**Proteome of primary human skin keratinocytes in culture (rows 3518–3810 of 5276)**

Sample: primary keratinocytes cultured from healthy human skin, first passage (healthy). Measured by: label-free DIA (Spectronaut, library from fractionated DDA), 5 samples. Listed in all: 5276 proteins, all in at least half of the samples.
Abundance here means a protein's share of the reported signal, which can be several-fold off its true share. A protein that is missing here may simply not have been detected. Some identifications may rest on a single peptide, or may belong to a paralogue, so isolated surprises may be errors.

| gene | accession | description | abundance (ppm) | detected in |
| --- | --- | --- | --- | --- |
| PNPLA4 | P41247 | Patatin-like phospholipase domain-containing protein 4 | 19 | 5/5 |
| INTS1 | Q8N201 | Integrator complex subunit 1 | 19 | 5/5 |
| NUP58 | Q9BVL2 | Nucleoporin p58/p45 | 19 | 5/5 |
| TMCC3 | Q9ULS5 | Transmembrane and coiled-coil domain protein 3 | 19 | 4/5 |
| EHBP1 | Q8NDI1 | EH domain-binding protein 1 | 19 | 5/5 |
| NRAS | P01111 | GTPase NRas | 19 | 4/5 |
| RNF114 | Q9Y508 | E3 ubiquitin-protein ligase RNF114 | 19 | 5/5 |
| FMNL2 | Q96PY5 | Formin-like protein 2 | 19 | 5/5 |
| WASHC2A | Q641Q2 | WASH complex subunit 2A | 19 | 5/5 |
| PLCH2 | O75038 | 1-phosphatidylinositol 4,5-bisphosphate phosphodiesterase eta-2 | 19 | 5/5 |
| FRMD8 | Q9BZ67 | FERM domain-containing protein 8 | 19 | 4/5 |
| SLC16A3 | O15427 | Monocarboxylate transporter 4 | 19 | 4/5 |
| CAAP1 | Q9H8G2 | Caspase activity and apoptosis inhibitor 1 | 19 | 5/5 |
| CHCHD4 | Q8N4Q1 | Mitochondrial intermembrane space import and assembly protein 40 | 19 | 5/5 |
| FRYL | O94915 | Protein furry homolog-like | 19 | 5/5 |
| SELENOS | Q9BQE4 | Selenoprotein S | 19 | 5/5 |
| MOSPD2 | Q8NHP6 | Motile sperm domain-containing protein 2 | 19 | 5/5 |
| MRPL33 | O75394 | Large ribosomal subunit protein bL33m | 19 | 5/5 |
| ACAD8 | Q9UKU7 | Isobutyryl-CoA dehydrogenase, mitochondrial | 19 | 5/5 |
| RCN2 | Q14257 | Reticulocalbin-2 | 19 | 5/5 |
| SEC24B | O95487 | Protein transport protein Sec24B | 19 | 5/5 |
| GABARAP | O95166 | Gamma-aminobutyric acid receptor-associated protein | 19 | 5/5 |
| TXNIP | Q9H3M7 | Thioredoxin-interacting protein | 19 | 3/5 |
| GALNT1 | Q10472 | Polypeptide N-acetylgalactosaminyltransferase 1 | 19 | 5/5 |
| GALNT7 | Q86SF2 | N-acetylgalactosaminyltransferase 7 | 19 | 4/5 |
| AGPAT2 | O15120 | 1-acyl-sn-glycerol-3-phosphate acyltransferase beta | 19 | 4/5 |
| ERI1 | Q8IV48 | 3'-5' exoribonuclease 1 | 19 | 4/5 |
| NOP53 | Q9NZM5 | Ribosome biogenesis protein NOP53 | 19 | 5/5 |
| MPC2 | O95563 | Mitochondrial pyruvate carrier 2 | 19 | 4/5 |
| SRBD1 | Q8N5C6 | S1 RNA-binding domain-containing protein 1 | 19 | 5/5 |
| KIF2A | O00139 | Kinesin-like protein KIF2A | 19 | 5/5 |
| PKN2 | Q16513 | Serine/threonine-protein kinase N2 | 19 | 5/5 |
| TBCE | Q15813 | Tubulin-specific chaperone E | 19 | 5/5 |
| WDR55 | Q9H6Y2 | WD repeat-containing protein 55 | 19 | 5/5 |
| PDPR | Q8NCN5 | Pyruvate dehydrogenase phosphatase regulatory subunit, mitochondrial | 19 | 5/5 |
| SURF1 | Q15526 | Surfeit locus protein 1 | 19 | 5/5 |
| INPP4B | E9PCZ3 | Inositol polyphosphate-4-phosphatase type II B | 19 | 5/5 |
| GLTP | Q9NZD2 | Glycolipid transfer protein | 19 | 5/5 |
| PTPMT1 | Q8WUK0 | Phosphatidylglycerophosphatase and protein-tyrosine phosphatase 1 | 19 | 5/5 |
| PIAS1 | O75925 | E3 SUMO-protein ligase PIAS1 | 19 | 4/5 |
| MAIP1 | Q8WWC4 | m-AAA protease-interacting protein 1, mitochondrial | 19 | 5/5 |
| NEK9 | Q8TD19 | Serine/threonine-protein kinase Nek9 | 19 | 4/5 |
| COMMD10 | Q9Y6G5 | COMM domain-containing protein 10 | 19 | 5/5 |
| HDDC3 | Q8N4P3 | Guanosine-3',5'-bis(diphosphate) 3'-pyrophosphohydrolase MESH1 | 19 | 3/5 |
| FAM83G | A6ND36 | Protein FAM83G | 19 | 5/5 |
| MRPL51 | Q4U2R6 | Large ribosomal subunit protein mL51 | 19 | 5/5 |
| PALM2AKAP2 | Q9Y2D5 | PALM2-AKAP2 fusion protein | 19 | 5/5 |
| ODR4 | Q5SWX8 | Protein odr-4 homolog | 19 | 5/5 |
| MRPL20 | Q9BYC9 | Large ribosomal subunit protein bL20m | 19 | 5/5 |
| SCOC | Q9UIL1 | Short coiled-coil protein | 19 | 4/5 |
| COPS5 | Q92905 | COP9 signalosome complex subunit 5 | 19 | 5/5 |
| UBXN6 | Q9BZV1 | UBX domain-containing protein 6 | 19 | 5/5 |
| RPS6KA5 | O75582 | Ribosomal protein S6 kinase alpha-5 | 19 | 4/5 |
| CLCA2 | Q9UQC9 | Calcium-activated chloride channel regulator 2 | 18 | 5/5 |
| RBM7 | Q9Y580 | RNA-binding protein 7 | 18 | 5/5 |
| LMBRD1 | Q9NUN5 | Lysosomal cobalamin transport escort protein LMBD1 | 18 | 4/5 |
| ZPR1 | O75312 | Zinc finger protein ZPR1 | 18 | 5/5 |
| MED20 | Q9H944 | Mediator of RNA polymerase II transcription subunit 20 | 18 | 5/5 |
| NAA10 | P41227 | N-alpha-acetyltransferase 10 | 18 | 5/5 |
| UBL4A | P11441 | Ubiquitin-like protein 4A | 18 | 3/5 |
| PARN | O95453 | Poly(A)-specific ribonuclease PARN | 18 | 5/5 |
| PPIL3 | Q9H2H8 | Peptidyl-prolyl cis-trans isomerase-like 3 | 18 | 4/5 |
| TACC1 | O75410 | Transforming acidic coiled-coil-containing protein 1 | 18 | 5/5 |
| GOSR1 | O95249 | Golgi SNAP receptor complex member 1 | 18 | 5/5 |
| PRRC2A | P48634 | Protein PRRC2A | 18 | 5/5 |
| NRP2 | O60462 | Neuropilin-2 | 18 | 4/5 |
| KIF4A | O95239 | Chromosome-associated kinesin KIF4A | 18 | 4/5 |
| LSM1 | O15116 | U6 snRNA-associated Sm-like protein LSm1 | 18 | 3/5 |
| PUM1 | Q14671 | Pumilio homolog 1 | 18 | 5/5 |
| CD46 | P15529 | Membrane cofactor protein | 18 | 4/5 |
| OPA3 | Q9H6K4 | Optic atrophy 3 protein | 18 | 4/5 |
| KLK5 | Q9Y337 | Kallikrein-5 | 18 | 5/5 |
| POU2F1 | P14859 | POU domain, class 2, transcription factor 1 | 18 | 5/5 |
| VMP1 | Q96GC9 | Vacuole membrane protein 1 | 18 | 5/5 |
| NEDD4 | P46934 | E3 ubiquitin-protein ligase NEDD4 | 18 | 5/5 |
| BET1 | O15155 | BET1 homolog | 18 | 3/5 |
| SMARCC1 | Q92922 | SWI/SNF complex subunit SMARCC1 | 18 | 5/5 |
| TMEM41A | Q96HV5 | Transmembrane protein 41A | 18 | 4/5 |
| TIMP1 | P01033 | Metalloproteinase inhibitor 1 | 18 | 3/5 |
| TBC1D2 | Q9BYX2 | TBC1 domain family member 2A | 18 | 5/5 |
| SLC12A9 | Q9BXP2 | Solute carrier family 12 member 9 | 18 | 5/5 |
| GNL2 | Q13823 | Nucleolar GTP-binding protein 2 | 18 | 5/5 |
| MFN1 | Q8IWA4 | Mitofusin-1 | 18 | 5/5 |
| PRPF31 | Q8WWY3 | U4/U6 small nuclear ribonucleoprotein Prp31 | 18 | 5/5 |
| MAGED2 | Q9UNF1 | Melanoma-associated antigen D2 | 18 | 5/5 |
| DCTD | P32321 | Deoxycytidylate deaminase | 18 | 5/5 |
| FAM120B | Q96EK7 | Constitutive coactivator of peroxisome proliferator-activated receptor gamma | 18 | 5/5 |
| TOP2A | P11388 | DNA topoisomerase 2-alpha | 18 | 4/5 |
| PBRM1 | Q86U86 | Protein polybromo-1 | 18 | 4/5 |
| RBM34 | P42696 | RNA-binding protein 34 | 18 | 5/5 |
| NIF3L1 | Q9GZT8 | NIF3-like protein 1 | 18 | 4/5 |
| DDX24 | Q9GZR7 | ATP-dependent RNA helicase DDX24 | 18 | 5/5 |
| VPS37B | Q9H9H4 | Vacuolar protein sorting-associated protein 37B | 18 | 5/5 |
| B3GAT3 | O94766 | Galactosylgalactosylxylosylprotein 3-beta-glucuronosyltransferase 3 | 18 | 4/5 |
| DAXX | Q9UER7 | Death domain-associated protein 6 | 18 | 3/5 |
| HAUS6 | Q7Z4H7 | HAUS augmin-like complex subunit 6 | 18 | 5/5 |
| EXOSC9 | Q06265 | Exosome complex component RRP45 | 18 | 5/5 |
| SFXN4 | Q6P4A7 | Sideroflexin-4 | 18 | 4/5 |
| METTL9 | Q9H1A3 | Protein-L-histidine N-pros-methyltransferase | 18 | 5/5 |
| LZIC | Q8WZA0 | Protein LZIC | 18 | 4/5 |
| ISCA2 | Q86U28 | Iron-sulfur cluster assembly 2 homolog, mitochondrial | 18 | 4/5 |
| PRCP | P42785 | Lysosomal Pro-X carboxypeptidase | 18 | 5/5 |
| PIP4K2B | P78356 | Phosphatidylinositol 5-phosphate 4-kinase type-2 beta | 18 | 4/5 |
| RABL6 | Q3YEC7 | Rab-like protein 6 | 18 | 5/5 |
| SPRY4 | Q9C004 | Protein sprouty homolog 4 | 18 | 4/5 |
| GMPR2 | Q9P2T1 | GMP reductase 2 | 18 | 5/5 |
| RNF40 | O75150 | E3 ubiquitin-protein ligase BRE1B | 18 | 5/5 |
| NADK2 | Q4G0N4 | NAD kinase 2, mitochondrial | 18 | 5/5 |
| VWA8 | A3KMH1 | von Willebrand factor A domain-containing protein 8 | 18 | 5/5 |
| NCAPH | Q15003 | Condensin complex subunit 2 | 18 | 5/5 |
| CLCC1 | Q96S66 | Chloride channel CLIC-like protein 1 | 18 | 5/5 |
| MOCS3 | O95396 | Adenylyltransferase and sulfurtransferase MOCS3 | 18 | 3/5 |
| NUDT9 | Q9BW91 | ADP-ribose pyrophosphatase, mitochondrial | 18 | 5/5 |
| SIL1 | Q9H173 | Nucleotide exchange factor SIL1 | 18 | 4/5 |
| TXNDC9 | O14530 | Thioredoxin domain-containing protein 9 | 18 | 5/5 |
| PHF6 | Q8IWS0 | PHD finger protein 6 | 18 | 5/5 |
| LPCAT4 | Q643R3 | Lysophospholipid acyltransferase LPCAT4 | 18 | 5/5 |
| FAM114A1 | Q8IWE2 | Protein NOXP20 | 18 | 5/5 |
| ARLN | Q8WVX3 | Sarcoplasmic/endoplasmic reticulum calcium ATPase regulator ARLN | 18 | 3/5 |
| PTPRF | P10586 | Receptor-type tyrosine-protein phosphatase F | 18 | 5/5 |
| MRI1 | Q9BV20 | Methylthioribose-1-phosphate isomerase | 18 | 4/5 |
| NUP188 | Q5SRE5 | Nucleoporin NUP188 | 18 | 5/5 |
| EPS8L1 | Q8TE68 | Epidermal growth factor receptor kinase substrate 8-like protein 1 | 18 | 4/5 |
| NME3 | Q13232 | Nucleoside diphosphate kinase 3 | 18 | 5/5 |
| NCK1 | P16333 | SH2/SH3 adapter protein NCK1 | 18 | 4/5 |
| JAGN1 | Q8N5M9 | Protein jagunal homolog 1 | 18 | 5/5 |
| UQCC2 | Q9BRT2 | Ubiquinol-cytochrome c reductase complex assembly factor 2 | 18 | 4/5 |
| DHX36 | Q9H2U1 | ATP-dependent DNA/RNA helicase DHX36 | 18 | 5/5 |
| GDE1 | Q9NZC3 | Glycerophosphodiester phosphodiesterase 1 | 18 | 4/5 |
| BET1L | Q9NYM9 | BET1-like protein | 18 | 5/5 |
| SP1 | P08047 | Transcription factor Sp1 | 18 | 5/5 |
| FGFR1OP2 | Q9NVK5 | FGFR1 oncogene partner 2 | 18 | 5/5 |
| PCID2 | Q5JVF3 | PCI domain-containing protein 2 | 18 | 4/5 |
| NMD3 | Q96D46 | 60S ribosomal export protein NMD3 | 18 | 5/5 |
| PAK4 | O96013 | Serine/threonine-protein kinase PAK 4 | 18 | 5/5 |
| EIF2D | P41214 | Eukaryotic translation initiation factor 2D | 18 | 5/5 |
| STAT3 | P40763 | Signal transducer and activator of transcription 3 | 18 | 5/5 |
| DECR2 | Q9NUI1 | Peroxisomal 2,4-dienoyl-CoA reductase [(3E)-enoyl-CoA-producing] | 18 | 4/5 |
| MPG | P29372 | DNA-3-methyladenine glycosylase | 18 | 4/5 |
| PLEK2 | Q9NYT0 | Pleckstrin-2 | 18 | 5/5 |
| CDC42EP5 | Q6NZY7 | Cdc42 effector protein 5 | 17 | 3/5 |
| NFIB | O00712 | Nuclear factor 1 B-type | 17 | 3/5 |
| CUTC | Q9NTM9 | Copper homeostasis protein cutC homolog | 17 | 3/5 |
| BAG4 | O95429 | BAG family molecular chaperone regulator 4 | 17 | 5/5 |
| STAT2 | P52630 | Signal transducer and activator of transcription 2 | 17 | 5/5 |
| RHOD | O00212 | Rho-related GTP-binding protein RhoD | 17 | 5/5 |
| DAPK3 | O43293 | Death-associated protein kinase 3 | 17 | 5/5 |
| PCCB | P05166 | Propionyl-CoA carboxylase beta chain, mitochondrial | 17 | 5/5 |
| COG2 | Q14746 | Conserved oligomeric Golgi complex subunit 2 | 17 | 5/5 |
| WIPI2 | Q9Y4P8 | WD repeat domain phosphoinositide-interacting protein 2 | 17 | 4/5 |
| CDK7 | P50613 | Cyclin-dependent kinase 7 | 17 | 5/5 |
| TRIOBP | Q9H2D6 | TRIO and F-actin-binding protein | 17 | 5/5 |
| AKAP8L | Q9ULX6 | A-kinase anchor protein 8-like | 17 | 5/5 |
| SCAF1 | Q9H7N4 | Splicing factor, arginine/serine-rich 19 | 17 | 4/5 |
| TBC1D9B | Q66K14 | TBC1 domain family member 9B | 17 | 5/5 |
| ITM2B | Q9Y287 | Integral membrane protein 2B | 17 | 5/5 |
| C19orf25 | Q9UFG5 | UPF0449 protein C19orf25 | 17 | 3/5 |
| PLXNA1 | Q9UIW2 | Plexin-A1 | 17 | 5/5 |
| COPRS | Q9NQ92 | Coordinator of PRMT5 and differentiation stimulator | 17 | 4/5 |
| HSPG2 | P98160 | Basement membrane-specific heparan sulfate proteoglycan core protein | 17 | 5/5 |
| TGFB1 | P01137 | Transforming growth factor beta-1 proprotein | 17 | 5/5 |
| ADD1 | P35611 | Alpha-adducin | 17 | 5/5 |
| EPB41L2 | O43491 | Band 4.1-like protein 2 | 17 | 5/5 |
| COA4 | Q9NYJ1 | Cytochrome c oxidase assembly factor 4 homolog, mitochondrial | 17 | 5/5 |
| NOTCH2 | Q04721 | Neurogenic locus notch homolog protein 2 | 17 | 5/5 |
| LYRM7 | Q5U5X0 | Complex III assembly factor LYRM7 | 17 | 5/5 |
| PLEKHA1 | Q9HB21 | Pleckstrin homology domain-containing family A member 1 | 17 | 5/5 |
| DCBLD2 | Q96PD2 | Discoidin, CUB and LCCL domain-containing protein 2 | 17 | 5/5 |
| LRP1 | Q07954 | Prolow-density lipoprotein receptor-related protein 1 | 17 | 5/5 |
| SPRR2D | P22532 | Small proline-rich protein 2D | 17 | 4/5 |
| GTF2B | Q00403 | Transcription initiation factor IIB | 17 | 4/5 |
| PURB | Q96QR8 | Transcriptional regulator protein Pur-beta | 17 | 5/5 |
| PRKD2 | Q9BZL6 | Serine/threonine-protein kinase D2 | 17 | 5/5 |
| NT5C2 | P49902 | Cytosolic purine 5'-nucleotidase | 17 | 5/5 |
| YY1 | P25490 | Transcriptional repressor protein YY1 | 17 | 5/5 |
| TBK1 | Q9UHD2 | Serine/threonine-protein kinase TBK1 | 17 | 5/5 |
| POLR1E | Q9GZS1 | DNA-directed RNA polymerase I subunit RPA49 | 17 | 5/5 |
| CD58 | P19256 | Lymphocyte function-associated antigen 3 | 17 | 3/5 |
| FOSL1 | P15407 | Fos-related antigen 1 | 17 | 5/5 |
| UBE2F | Q969M7 | NEDD8-conjugating enzyme UBE2F | 17 | 3/5 |
| ROCK1 | Q13464 | Rho-associated protein kinase 1 | 17 | 5/5 |
| DHX38 | Q92620 | Pre-mRNA-splicing factor ATP-dependent RNA helicase PRP16 | 17 | 5/5 |
| THUMPD3 | Q9BV44 | tRNA (guanine(6)-N(2))-methyltransferase THUMP3 | 17 | 5/5 |
| SDR9C7 | Q8NEX9 | Short-chain dehydrogenase/reductase family 9C member 7 | 17 | 4/5 |
| LRRC57 | Q8N9N7 | Leucine-rich repeat-containing protein 57 | 17 | 5/5 |
| DDX56 | Q9NY93 | Probable ATP-dependent RNA helicase DDX56 | 17 | 5/5 |
| CLCN7 | P51798 | H(+)/Cl(-) exchange transporter 7 | 17 | 4/5 |
| HOOK3 | Q86VS8 | Protein Hook homolog 3 | 17 | 5/5 |
| CTCF | P49711 | Transcriptional repressor CTCF | 17 | 5/5 |
| INTS3 | Q68E01 | Integrator complex subunit 3 | 17 | 5/5 |
| PIK3R4 | Q99570 | Phosphoinositide 3-kinase regulatory subunit 4 | 17 | 5/5 |
| NEK7 | Q8TDX7 | Serine/threonine-protein kinase Nek7 | 17 | 4/5 |
| CDKN1A | P38936 | Cyclin-dependent kinase inhibitor 1 | 17 | 5/5 |
| RAB35 | Q15286 | Ras-related protein Rab-35 | 17 | 5/5 |
| PPFIA1 | Q13136 | Liprin-alpha-1 | 17 | 5/5 |
| HDHD3 | Q9BSH5 | Haloacid dehalogenase-like hydrolase domain-containing protein 3 | 17 | 5/5 |
| PRIM2 | P49643 | DNA primase large subunit | 17 | 5/5 |
| TXNRD2 | Q9NNW7 | Thioredoxin reductase 2, mitochondrial | 17 | 5/5 |
| AFG2A | Q8NB90 | ATPase family gene 2 protein homolog A | 17 | 4/5 |
| TP53RK | Q96S44 | EKC/KEOPS complex subunit TP53RK | 17 | 5/5 |
| UBE4B | O95155 | Ubiquitin conjugation factor E4 B | 17 | 5/5 |
| CCDC51 | Q96ER9 | Mitochondrial potassium channel | 17 | 5/5 |
| FMR1 | Q06787 | Fragile X messenger ribonucleoprotein 1 | 17 | 5/5 |
| SIAE | Q9HAT2 | Sialate O-acetylesterase | 17 | 5/5 |
| DRG2 | P55039 | Developmentally-regulated GTP-binding protein 2 | 17 | 5/5 |
| PNISR | Q8TF01 | Arginine/serine-rich protein PNISR | 17 | 5/5 |
| CYTH1 | Q15438 | Cytohesin-1 | 17 | 3/5 |
| NAA25 | Q14CX7 | N-alpha-acetyltransferase 25, NatB auxiliary subunit | 17 | 5/5 |
| KIAA1217 | Q5T5P2 | Sickle tail protein homolog | 17 | 5/5 |
| SDR16C5 | Q8N3Y7 | Epidermal retinol dehydrogenase 2 | 17 | 4/5 |
| ASL | P04424 | Argininosuccinate lyase | 17 | 5/5 |
| BUD31 | P41223 | Protein BUD31 homolog | 17 | 5/5 |
| MIA2 | Q96PC5 | Melanoma inhibitory activity protein 2 | 17 | 5/5 |
| LGALS8 | O00214 | Galectin-8 | 17 | 5/5 |
| GLUL | P15104 | Glutamine synthetase | 17 | 5/5 |
| UBE2G1 | P62253 | Ubiquitin-conjugating enzyme E2 G1 | 17 | 5/5 |
| DUOX1 | Q9NRD9 | Dual oxidase 1 | 17 | 4/5 |
| ITCH | Q96J02 | E3 ubiquitin-protein ligase Itchy homolog | 17 | 5/5 |
| TFIP11 | Q9UBB9 | Tuftelin-interacting protein 11 | 17 | 4/5 |
| PPP1R2 | P41236 | Protein phosphatase inhibitor 2 | 17 | 5/5 |
| BCAP29 | Q9UHQ4 | B-cell receptor-associated protein 29 | 17 | 5/5 |
| SMCHD1 | A6NHR9 | Structural maintenance of chromosomes flexible hinge domain-containing protein 1 | 17 | 4/5 |
| DNAJC13 | O75165 | DnaJ homolog subfamily C member 13 | 17 | 5/5 |
| EI24 | O14681 | Etoposide-induced protein 2.4 homolog | 17 | 4/5 |
| PSMD10 | O75832 | 26S proteasome non-ATPase regulatory subunit 10 | 17 | 5/5 |
| SCO2 | O43819 | Protein SCO2 homolog, mitochondrial | 17 | 5/5 |
| GSR | P00390 | Glutathione reductase, mitochondrial | 17 | 5/5 |
| CWC27 | Q6UX04 | Spliceosome-associated protein CWC27 homolog | 17 | 4/5 |
| PIN4 | Q9Y237 | Peptidyl-prolyl cis-trans isomerase NIMA-interacting 4 | 17 | 4/5 |
| NSUN5 | Q96P11 | 28S rRNA (cytosine-C(5))-methyltransferase | 17 | 5/5 |
| LYRM4 | Q9HD34 | LYR motif-containing protein 4 | 17 | 4/5 |
| ARID1A | O14497 | AT-rich interactive domain-containing protein 1A | 17 | 5/5 |
| BLOC1S1 | P78537 | Biogenesis of lysosome-related organelles complex 1 subunit 1 | 17 | 4/5 |
| XIAP | P98170 | E3 ubiquitin-protein ligase XIAP | 17 | 4/5 |
| ERF | P50548 | ETS domain-containing transcription factor ERF | 17 | 4/5 |
| RAB4B | P61018 | Ras-related protein Rab-4B | 17 | 4/5 |
| TCF20 | Q9UGU0 | Transcription factor 20 | 17 | 5/5 |
| FASTKD2 | Q9NYY8 | FAST kinase domain-containing protein 2, mitochondrial | 17 | 5/5 |
| FOXRED1 | Q96CU9 | FAD-dependent oxidoreductase domain-containing protein 1 | 17 | 4/5 |
| INPP4A | Q96PE3 | Inositol polyphosphate-4-phosphatase type I A | 17 | 5/5 |
| TYK2 | P29597 | Non-receptor tyrosine-protein kinase TYK2 | 17 | 4/5 |
| FLRT3 | Q9NZU0 | Leucine-rich repeat transmembrane protein FLRT3 | 16 | 4/5 |
| CIP2A | Q8TCG1 | Protein CIP2A | 16 | 4/5 |
| MAPKAPK3 | Q16644 | MAP kinase-activated protein kinase 3 | 16 | 4/5 |
| MGLL | Q99685 | Monoglyceride lipase | 16 | 5/5 |
| NFKB1 | P19838 | Nuclear factor NF-kappa-B p105 subunit | 16 | 5/5 |
| PIK3C2A | O00443 | Phosphatidylinositol 4-phosphate 3-kinase C2 domain-containing subunit alpha | 16 | 5/5 |
| REEP4 | Q9H6H4 | Receptor expression-enhancing protein 4 | 16 | 5/5 |
| TOE1 | Q96GM8 | Target of EGR1 protein 1 | 16 | 5/5 |
| NDUFA6 | P56556 | NADH dehydrogenase [ubiquinone] 1 alpha subcomplex subunit 6 | 16 | 4/5 |
| NMNAT1 | Q9HAN9 | Nicotinamide/nicotinic acid mononucleotide adenylyltransferase 1 | 16 | 5/5 |
| NHSL1 | Q5SYE7 | NHS-like protein 1 | 16 | 5/5 |
| RANBP9 | Q96S59 | Ran-binding protein 9 | 16 | 5/5 |
| MNAT1 | P51948 | CDK-activating kinase assembly factor MAT1 | 16 | 5/5 |
| TRMT1 | Q9NXH9 | tRNA (guanine(26)-N(2))-dimethyltransferase | 16 | 5/5 |
| PRTFDC1 | Q9NRG1 | Phosphoribosyltransferase domain-containing protein 1 | 16 | 3/5 |
| BORCS7 | Q96B45 | BLOC-1-related complex subunit 7 | 16 | 4/5 |
| DSC2 | Q02487 | Desmocollin-2 | 16 | 4/5 |
| CBL | P22681 | E3 ubiquitin-protein ligase CBL | 16 | 5/5 |
| MSRA | Q9UJ68 | Mitochondrial peptide methionine sulfoxide reductase | 16 | 5/5 |
| RP2 | O75695 | Protein XRP2 | 16 | 5/5 |
| TATDN1 | Q6P1N9 | Deoxyribonuclease TATDN1 | 16 | 5/5 |
| ELAC2 | Q9BQ52 | Zinc phosphodiesterase ELAC protein 2 | 16 | 5/5 |
| MORF4L1 | Q9UBU8 | Mortality factor 4-like protein 1 | 16 | 4/5 |
| DIP2B | Q9P265 | Disco-interacting protein 2 homolog B | 16 | 5/5 |
| TRIP11 | Q15643 | Thyroid receptor-interacting protein 11 | 16 | 5/5 |
| TMA16 | Q96EY4 | Translation machinery-associated protein 16 | 16 | 4/5 |
| NDUFAF4 | Q9P032 | NADH dehydrogenase [ubiquinone] 1 alpha subcomplex assembly factor 4 | 16 | 5/5 |
| STAM2 | O75886 | Signal transducing adapter molecule 2 | 16 | 5/5 |
| DRAP1 | Q14919 | Dr1-associated corepressor | 16 | 5/5 |
| DHX29 | Q7Z478 | ATP-dependent RNA helicase DHX29 | 16 | 5/5 |
| CAMSAP2 | Q08AD1 | Calmodulin-regulated spectrin-associated protein 2 | 16 | 5/5 |
| EXOC5 | O00471 | Exocyst complex component 5 | 16 | 5/5 |
| PANK4 | Q9NVE7 | 4'-phosphopantetheine phosphatase | 16 | 5/5 |
| MAP1S | Q66K74 | Microtubule-associated protein 1S | 16 | 5/5 |
| HS2ST1 | Q7LGA3 | Heparan sulfate 2-O-sulfotransferase 1 | 16 | 4/5 |
| SMARCD2 | Q92925 | SWI/SNF-related matrix-associated actin-dependent regulator of chromatin subfamily D member 2 | 16 | 5/5 |
| POLR3C | Q9BUI4 | DNA-directed RNA polymerase III subunit RPC3 | 16 | 3/5 |
| HBS1L | Q9Y450 | HBS1-like protein | 16 | 5/5 |
| INTS6L | Q5JSJ4 | Integrator complex subunit 6-like | 16 | 4/5 |
| PHIP | Q8WWQ0 | PH-interacting protein | 16 | 5/5 |
| PPP4R3A | Q6IN85 | Serine/threonine-protein phosphatase 4 regulatory subunit 3A | 16 | 5/5 |
| TIMM21 | Q9BVV7 | Mitochondrial import inner membrane translocase subunit Tim21 | 16 | 5/5 |
| RNMT | O43148 | mRNA cap guanine-N(7) methyltransferase | 16 | 5/5 |
| FAM241A | Q8N8J7 | Uncharacterized protein FAM241A | 16 | 5/5 |
| L2HGDH | Q9H9P8 | L-2-hydroxyglutarate dehydrogenase, mitochondrial | 16 | 5/5 |
| RAB29 | O14966 | Ras-related protein Rab-7L1 | 16 | 5/5 |
| COIL | P38432 | Coilin | 16 | 5/5 |
| RAB44 | Q7Z6P3 | Ras-related protein Rab-44 | 16 | 3/5 |
| GTF3C3 | Q9Y5Q9 | General transcription factor 3C polypeptide 3 | 16 | 5/5 |
| DNAJB12 | Q9NXW2 | DnaJ homolog subfamily B member 12 | 16 | 5/5 |
| QRICH1 | Q2TAL8 | Transcriptional regulator QRICH1 | 16 | 5/5 |
| DNAJC5 | Q9H3Z4 | DnaJ homolog subfamily C member 5 | 16 | 4/5 |